**Gelsolin precursor (5567446), Aedes aegypti**

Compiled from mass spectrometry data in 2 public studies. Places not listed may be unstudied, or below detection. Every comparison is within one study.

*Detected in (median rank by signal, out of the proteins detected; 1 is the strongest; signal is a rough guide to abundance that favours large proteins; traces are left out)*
- adult female; #220 of 450 (1 study)
- embryo (Aedes aegypti with Wolbachia pipientis); #420 of 1000 (1 study)
- testis (Aedes aegypti with Wolbachia pipientis); #930 of 2400 (1 study)